# Rattus norvegicus Camsap2 – Calmodulin-regulated spectrin-associated protein 2 [D4AEC2]

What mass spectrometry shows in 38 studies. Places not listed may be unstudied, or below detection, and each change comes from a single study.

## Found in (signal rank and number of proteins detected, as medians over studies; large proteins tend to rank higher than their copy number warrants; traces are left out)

  lateral septum [#1000 of 3800 (1 study)]
  frontal cortex [#1400 of 5800 (2 studies, 620 to 2200)]
  PC12 cells [#900 of 1900 (1 study)]
  medial prefrontal cortex [#1500 of 4500 (1 study)]
  cerebral cortex [#1400 of 3900 (1 study)]
  hippocampus [#1600 of 4600 (8 studies, middle half 1100 to 1900)]
  medial amygdala [#1600 of 4500 (1 study)]
  primary hepatocytes [#1200 of 2200 (1 study)]
  cortical neurons [#2000 of 4700 (1 study)]
  brain [#1700 of 3200 (5 studies, 1400 to 2300)]
  spinal cord [#2400 of 6200 (3 studies, 1200 to 4100)]
  neocortex [#1800 of 3300 (1 study)]
  neurointermediate lobe of pituitary [#2700 of 7400 (2 studies)]
  heart primordium [#2900 of 7200 (1 study)]
  nucleus accumbens [#2700 of 5900 (2 studies, 1100 to 4300)]
  cerebellum molecular layer [#2500 of 5100 (1 study)]
  cultured neuronal cells [#2900 of 6300 (1 study)]
  INS-1E cells [#3700 of 10000 (1 study)]
  cerebellar white matter [#2700 of 4900 (1 study)]
  INS-1 cells [#2700 of 5000 (1 study)]
  INS-1 832/13 cells [#2200 of 3200 (1 study)]
  primitive heart tube [#3400 of 7100 (1 study)]
  trigeminal ganglion [#3200 of 4800 (1 study)]
  heart [#3900 of 6700 (1 study)]

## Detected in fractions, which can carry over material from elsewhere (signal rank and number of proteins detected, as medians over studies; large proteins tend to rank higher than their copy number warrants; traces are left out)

  frontal cortex, synaptosomes [#740 of 6700 (1 study)]

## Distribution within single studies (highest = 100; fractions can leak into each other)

  fractions of INS-1E cells: cytoplasm 100, membranes 69, whole 57, nucleus 48

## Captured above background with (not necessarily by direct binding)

  wild-type 14-3-3 pull-down vs K49E mutant 14-3-3 pull-down, both with vehicle, in GST-14-3-3 epsilon pull-downs from cortical neuron lysate of embryonic rats: quantified only in WT vehicle (n=3)

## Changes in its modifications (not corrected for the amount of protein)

  S1129 phosphorylation (D4AEC2): myocardial hypertrophy and fibrosis model vs control, in rat cardiac cells in an in vitro model of myocardial hypertrophy and fibrosis: 1.7x lower (n=3)
  S1129 phosphorylation (D4AEC2): hyperosmotic stress vs untreated, in differentiated rat L6 myotubes: 1.6x lower (n=3)
  S425 and/or S429 phosphorylation (D4AEC2): aripiprazole vs untreated, in differentiated rat L6 myotubes: 2.2x lower (n=4)
  S425 and/or S429 phosphorylation (D4AEC2): hyperosmotic stress vs untreated, in differentiated rat L6 myotubes: 2.1x lower (n=3)
  S450 phosphorylation (D4AEC2): hyperosmotic stress vs untreated, in differentiated rat L6 myotubes: 2.2x higher (n=3)